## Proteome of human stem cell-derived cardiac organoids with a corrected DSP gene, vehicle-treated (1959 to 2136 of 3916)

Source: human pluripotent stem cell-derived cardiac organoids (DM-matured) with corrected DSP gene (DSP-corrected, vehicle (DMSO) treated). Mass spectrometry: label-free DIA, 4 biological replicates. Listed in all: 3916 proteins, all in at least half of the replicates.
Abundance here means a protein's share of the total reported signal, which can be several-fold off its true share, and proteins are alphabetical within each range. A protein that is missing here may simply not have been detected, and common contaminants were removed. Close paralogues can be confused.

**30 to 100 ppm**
AARS2, Alanine--tRNA ligase, mitochondrial
ABRAXAS2, BRISC complex subunit Abraxas 2
ACADS, Short-chain specific acyl-CoA dehydrogenase, mitochondrial
ADAR, Double-stranded RNA-specific adenosine deaminase
ADRM1, Proteasomal ubiquitin receptor ADRM1
AKAP8, A-kinase anchor protein 8
ALDH16A1, Aldehyde dehydrogenase family 16 member A1
ALDH5A1, Succinate-semialdehyde dehydrogenase, mitochondrial
ALG2, Alpha-1,3/1,6-mannosyltransferase ALG2
AP3D1, AP-3 complex subunit delta-1
ARAP1, Arf-GAP with Rho-GAP domain, ANK repeat and PH domain-containing protein 1
ARHGAP17, Rho GTPase-activating protein 17
ARL2, ADP-ribosylation factor-like protein 2
ARMC1, Armadillo repeat-containing protein 1
ARSB, Arylsulfatase B
ATP6V0A1, V-type proton ATPase 116 kDa subunit a 1
BAG6, Large proline-rich protein BAG6
BCL7B/BCL7A/BCL7C, B-cell CLL/lymphoma 7 protein family member B
BMP5, Bone morphogenetic protein 5
CAB39, Calcium-binding protein 39
CACYBP, Calcyclin-binding protein
CAMK2B, Calcium/calmodulin-dependent protein kinase type II subunit beta
CCDC124, Coiled-coil domain-containing protein 124
CELF2, CUGBP Elav-like family member 2
CENPV, Centromere protein V
CLDN6, Claudin-6
CLPX, ATP-dependent clpX-like chaperone, mitochondrial
COA6, Cytochrome c oxidase assembly factor 6 homolog
COPG2, Coatomer subunit gamma-2
COPZ1, Coatomer subunit zeta-1
COQ7, NADPH-dependent 3-demethoxyubiquinone 3-hydroxylase, mitochondrial
CORO1B, Coronin-1B
CORO6, Coronin-6
CPSF1, Cleavage and polyadenylation specificity factor subunit 1
CRK, Adapter molecule crk
CSNK1A1/CSNK1A1L, Casein kinase I isoform alpha
CYFIP1, Cytoplasmic FMR1-interacting protein 1
DCTN3, Dynactin subunit 3
DCUN1D1, DCN1-like protein 1
DDX39A, ATP-dependent RNA helicase DDX39A
DFFA, DNA fragmentation factor subunit alpha
DNAJC10, DnaJ homolog subfamily C member 10
DNM3, Dynamin-3
ECE1, Endothelin-converting enzyme 1
EIF2B4, Translation initiation factor eIF2B subunit delta
EIF3J, Eukaryotic translation initiation factor 3 subunit J
EIF4EBP1, Eukaryotic translation initiation factor 4E-binding protein 1
ELP1, Elongator complex protein 1
EMC1, ER membrane protein complex subunit 1
ENSA/ARPP19, Alpha-endosulfine
ENY2, Transcription and mRNA export factor ENY2
EPS15L1, Epidermal growth factor receptor substrate 15-like 1
ERMP1, Endoplasmic reticulum metallopeptidase 1
FBLIM1, Filamin-binding LIM protein 1
FKBP15, FK506-binding protein 15
FYTTD1, UAP56-interacting factor
GALE, UDP-glucose 4-epimerase
GFPT1, Glutamine--fructose-6-phosphate aminotransferase [isomerizing] 1
GLG1, Golgi apparatus protein 1
GOLIM4, Golgi integral membrane protein 4
GRSF1, G-rich sequence factor 1
GSTM5/GSTM1, Glutathione S-transferase Mu 5
GTF2A1, Transcription initiation factor IIA subunit 1
H6PD, GDH/6PGL endoplasmic bifunctional protein
HDHD2, Haloacid dehalogenase-like hydrolase domain-containing protein 2
HECA, Headcase protein homolog
HGS, Hepatocyte growth factor-regulated tyrosine kinase substrate
HMOX2, Heme oxygenase 2
IK, Protein Red
INPPL1, Phosphatidylinositol 3,4,5-trisphosphate 5-phosphatase 2
IPO9, Importin-9
IST1, IST1 homolog
ITGA5, Integrin alpha-5
KLHL41, Kelch-like protein 41
LACTB, Serine beta-lactamase-like protein LACTB, mitochondrial
LAMTOR2, Ragulator complex protein LAMTOR2
LARP7, La-related protein 7
LARS2, Leucine--tRNA ligase, mitochondrial
LIMS1, LIM and senescent cell antigen-like-containing domain protein 1
LNPK, Endoplasmic reticulum junction formation protein lunapark
LUC7L3, Luc7-like protein 3
MANBA, Beta-mannosidase
MAP1S, Microtubule-associated protein 1S
MAP2K1, Dual specificity mitogen-activated protein kinase kinase 1
MAPK14, Mitogen-activated protein kinase 14
MARCHF5, E3 ubiquitin-protein ligase MARCHF5
MIEN1, Migration and invasion enhancer 1
MIX23, Protein MIX23
MMAB, Corrinoid adenosyltransferase MMAB
MRPL10, Large ribosomal subunit protein uL10m
MRPL17, Large ribosomal subunit protein bL17m
MRPL28, Large ribosomal subunit protein bL28m
MRPL38, Large ribosomal subunit protein mL38
MRPL54, Large ribosomal subunit protein mL54
MRPS28, Small ribosomal subunit protein bS1m
MRPS31, Small ribosomal subunit protein mS31
MT-ND5, NADH-ubiquinone oxidoreductase chain 5
MVP, Major vault protein
NAGA, Alpha-N-acetylgalactosaminidase
NAGLU, Alpha-N-acetylglucosaminidase
NAV1, Neuron navigator 1
NME4, Nucleoside diphosphate kinase, mitochondrial
NUBPL, Iron-sulfur cluster transfer protein NUBPL
NUDT14, Uridine diphosphate glucose pyrophosphatase NUDT14
NUDT16L1, Tudor-interacting repair regulator protein
NUDT2, Bis(5'-nucleosyl)-tetraphosphatase [asymmetrical]
NUDT9, ADP-ribose pyrophosphatase, mitochondrial
NUP205, Nuclear pore complex protein Nup205
PACSIN2, Protein kinase C and casein kinase substrate in neurons protein 2
PDCD10, Programmed cell death protein 10
PGM3, Phosphoacetylglucosamine mutase
PLEKHA6, Pleckstrin homology domain-containing family A member 6
PLP2, Proteolipid protein 2
PNKD, Probable thioesterase PNKD
PNPT1, Polyribonucleotide nucleotidyltransferase 1, mitochondrial
PPIE, Peptidyl-prolyl cis-trans isomerase E
PRKACB, cAMP-dependent protein kinase catalytic subunit beta
PRSS23, Serine protease 23
PSME4, Proteasome activator complex subunit 4
PTPRM/PTPRK, Receptor-type tyrosine-protein phosphatase mu
PTRHD1, Putative peptidyl-tRNA hydrolase PTRHD1
QTRT1, Queuine tRNA-ribosyltransferase catalytic subunit 1
RAB32, Ras-related protein Rab-32
RAB8B, Ras-related protein Rab-8B
RBBP7, Histone-binding protein RBBP7
RBM20, RNA-binding protein 20
RBMS1, RNA-binding motif, single-stranded-interacting protein 1
RDH14, Retinol dehydrogenase 14
REEP5, Receptor expression-enhancing protein 5
RHEB, GTP-binding protein Rheb
RNPEP, Aminopeptidase B
RPA2, Replication protein A 32 kDa subunit
RPL36A/RPL36AL, Large ribosomal subunit protein eL42
RPS4Y1, Small ribosomal subunit protein eS4, Y isoform 1
RRAD, GTP-binding protein RAD
RSL1D1, Ribosomal L1 domain-containing protein 1
SACS, Sacsin
SCRN1, Secernin-1
SCRN2, Secernin-2
SEPTIN8, Septin-8
SH3BGRL3, SH3 domain-binding glutamic acid-rich-like protein 3
SIRT5, NAD-dependent protein deacylase sirtuin-5, mitochondrial
SLC25A20, Mitochondrial carnitine/acylcarnitine carrier protein
SLC3A2, Amino acid transporter heavy chain SLC3A2
SLTM, SAFB-like transcription modulator
SMARCD3, SWI/SNF-related matrix-associated actin-dependent regulator of chromatin subfamily D member 3
SNAP23, Synaptosomal-associated protein 23
SNX6, Sorting nexin-6
SPAG7, Sperm-associated antigen 7
SRM, Spermidine synthase
SRP72, Signal recognition particle subunit SRP72
STAM, Signal transducing adapter molecule 1
STAU1, Double-stranded RNA-binding protein Staufen homolog 1
TAB1, TGF-beta-activated kinase 1 and MAP3K7-binding protein 1
TBCEL, Tubulin-specific chaperone cofactor E-like protein
TBRG4, FAST kinase domain-containing protein 4
TCOF1, Treacle protein
TES, Testin
TFCP2/TFCP2L1, Alpha-globin transcription factor CP2
THYN1, Thymocyte nuclear protein 1
TIMMDC1, Complex I assembly factor TIMMDC1, mitochondrial
TMEM126A, Transmembrane protein 126A
TNPO2, Transportin-2
TPM3, Tropomyosin alpha-3 chain
TTC19, Tetratricopeptide repeat protein 19, mitochondrial
TTLL12, Tubulin--tyrosine ligase-like protein 12
UAP1L1/UAP1, UDP-N-acetylhexosamine pyrophosphorylase-like protein 1
UBQLN2, Ubiquilin-2
URM1, Ubiquitin-related modifier 1
VAPB, Vesicle-associated membrane protein-associated protein B/C
WASF2, Actin-binding protein WASF2
WASHC2C/WASHC2A, WASH complex subunit 2C
WDR18, WD repeat-containing protein 18
WDR37, WD repeat-containing protein 37
WFS1, Wolframin
XPNPEP3, Xaa-Pro aminopeptidase 3
ZNF326, DBIRD complex subunit ZNF326
ZNF512, Zinc finger protein 512